## Il2rg – Cytokine receptor common subunit gamma, Mus musculus [P34902]

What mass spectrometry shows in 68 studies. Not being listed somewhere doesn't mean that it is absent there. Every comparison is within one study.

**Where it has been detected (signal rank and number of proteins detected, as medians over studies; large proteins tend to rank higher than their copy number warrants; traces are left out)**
- ascites | #460 of 1500 (2 studies, 360 to 570)
- bronchoalveolar lavage fluid | #450 of 1100 (1 study)
- mast cells | #1200 of 6600 (1 study)
- blood plasma | #560 of 960 (6 studies, 290 to 1200)
- blood serum | #610 of 950 (2 studies, 530 to 680)
- natural killer cells | #1400 of 4600 (2 studies, 660 to 2200)
- induced regulatory T cells | #1500 of 3800 (1 study)
- CD8+ T cells | #2100 of 6600 (13 studies, middle half 2000 to 3300)
- T-cell blasts | #2000 of 4100 (1 study)
- cytotoxic T cells | #2600 of 6600 (5 studies, 2300 to 2900)
- γδT17 cells | #2600 of 6100 (1 study)
- activated CD4+ T cells | #2500 of 4400 (1 study)
- naive CD4+ T cells | #2600 of 4200 (2 studies, 2400 to 2700)
- CD4+ T cells | #3400 of 7100 (6 studies, 2700 to 4500)
- peritoneal macrophages | #3400 of 6800 (1 study)
- activated B cells | #3800 of 7800 (2 studies, 3700 to 3900)
- naive CD8+ T cells | #2900 of 4300 (1 study)
- B cells | #3900 of 7500 (1 study)
- blood myeloid cells | #3500 of 6000 (1 study)
- spinal cord macrophages | #4200 of 8400 (1 study)
- Th2 cells | #3900 of 7200 (2 studies, 3500 to 4300)
- peritoneal mast cells | #3200 of 4700 (1 study)
- ML-1 cells | #4200 of 7000 (1 study)
- T cells | #4200 of 6800 (2 studies, 4100 to 4300)
- lymph node T cells | #4400 of 7000 (1 study)
- thymus | #4700 of 7900 (2 studies, 4200 to 5200)
- hematopoietic progenitor cells | #4600 of 6600 (1 study)
- IMG microglial cells | #5800 of 8300 (1 study)

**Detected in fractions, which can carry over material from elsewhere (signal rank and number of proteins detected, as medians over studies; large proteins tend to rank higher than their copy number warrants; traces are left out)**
- E0771 LM2 cells, plasma membrane | #620 of 3300 (1 study)
- bone marrow, membranes | #2000 of 8500 (1 study)

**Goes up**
- primary B cells from mouse lymph nodes, activated in culture; LPS + IL-4 stimulation vs naive: 8.2x (n=3)
- primary B cells from mouse lymph nodes; activated vs naive: 5x (n=3)
- CD19+ B cells sorted from lymph nodes of adult C57BL/6 mice; LPS and IL-4 (24 h) vs naive: 3.8x (n=3)
- B cells purified from lymph nodes of adult C57BL/6 mice; anti-CD40 (40 h) vs naive: 1.9x (n=3)
- B cells purified from lymph nodes of adult C57BL/6 mice; anti-CD40 + IL-4 (40 h) vs naive: 2.8x (n=3)
- B cells purified from lymph nodes of adult C57BL/6 mice; anti-IgM (40 h) vs naive: 2.1x (n=3)
- B cells purified from lymph nodes of adult C57BL/6 mice; anti-IgM + anti-CD40 (40 h) vs naive: 2.5x (n=3); this study has 2 more such comparisons
- blood plasma of haptoglobin-knockout mice; 5 days after Trypanosoma brucei brucei infection vs before infection, in haptoglobin-knockout mice: 3.1x (n=4)
- blood plasma of C57BL/6 (Black) mice; 12 days after Trypanosoma brucei brucei infection vs before infection, in control Black mice: 4.1x (n=3)
- blood plasma of haptoglobin-knockout mice; 12 days after Trypanosoma brucei brucei infection vs before infection, in haptoglobin-knockout mice: 3.6x (n=3)
- cytoplasmic fraction of bone marrow cells from INR leukemic mice co-cultured with bone marrow endothelial cells; Compound 27 Elovl1 inhibitor (5 days) vs vehicle: 2.7x (n=3)
- membrane fraction of bone marrow cells from INR leukemic mice co-cultured with bone marrow endothelial cells; Compound 27 Elovl1 inhibitor (7 days) vs vehicle: 1.7x (n=3)
- bone marrow-derived macrophages differentiated in vitro with M-CSF from C57BL/6J mice; LPS (10 ng/ml, 24 h) vs untreated: 4x (n=4)
- primary CD4+ T cells from mice transduced with an empty vector; CD3/CD28 activation for 24 h vs non-stimulated, empty vector: 1.8x (n=4)
- primary CD4+ T cells from mice transduced with an empty vector; CD3/CD28 activation for 48 h vs non-stimulated, empty vector: 2.3x (n=4)
- CD8+ T cells from wild-type mice; CD3/CD28 stimulation for 48 h vs not stimulated, Foxk1 knockout: 3.1x (n=4)
- immortalized adult-derived mouse microglial (IMG) cells; LPS (24 h) vs untreated, in wild type cells: 1.8x (n=3)
- isolated glomeruli of mice; anti-THSD7A IgG vs control IgG, in wild-type mice: 1.5x (n=7)
- cultured primary mouse mast cells; IL-4 and IL-33 vs untreated: 2x (n=4)
- cultured primary mouse mast cells; IgE, IL-4 and IL-33 vs untreated: 1.8x (n=4)
- naive CD4+ T cells purified from spleens of mice; 24 h activation with anti-CD3/CD28 vs resting, young mice: 2.4x (n=3)
- phagosomes isolated from RAW264.7 mouse macrophages; IFN-γ activation vs resting: 2.9x (n=3)
- spleen of C57BL/6J mice; 4 weeks vs 1 week of age: 2.3x (n=10)
- splenic B cells from adult C57BL/6J mice; fluvastatin pre-treatment vs none, both LPS + IL-4 in normal medium: 2.1x (n=4)

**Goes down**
- secreted proteins in concentrated culture supernatant of mouse 9091 pancreatic cancer cells; trametinib plus nintedanib (3 days) vs untreated: quantified only in 9091 control (n=3)
- secreted proteins in concentrated culture supernatant of mouse 9091 pancreatic cancer cells; trametinib plus nintedanib (7 days) vs untreated: quantified only in 9091 control (n=3)
- splenic follicular B cells from mice, sorted and activated in culture with anti-IgM and IL-4 for 24 h; Myc knockout vs control: 1.9x (n=3)
- bone marrow-derived macrophages differentiated in vitro with M-CSF from C57BL/6J mice; LPS plus dexamethasone vs LPS alone (24 h): 1.6x (n=4)
- in vitro activated cytotoxic T lymphocytes from mouse, maintained in IL-2; Usp30 knockout vs wild type, both restimulated with anti-CD3 for 4.5 h plus cycloheximide: 4.3x (n=4)
- in vitro activated cytotoxic T lymphocytes from mouse, maintained in IL-2; cycloheximide vs none, during 4.5 h anti-CD3 restimulation, wild type: 5.8x (n=4)
- in vitro activated cytotoxic T lymphocytes from mouse, maintained in IL-2; cycloheximide vs none, during 4.5 h anti-CD3 restimulation, Usp30 knockout: 21x (n=4)
- RAW264.7-Dox-Cas9 mouse macrophage cells with Cas9 induced by doxycycline; Psmb7 knockout vs ROSA control knockout, untreated: 1.7x (n=3)

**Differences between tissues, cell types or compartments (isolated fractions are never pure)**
- Mus musculus T-cell blasts; TIS vs parental cell lysate: 1.9x higher (n=3)
- Mus musculus T-cell blasts; exosomes vs parental cell lysate: 5.8x higher (n=3)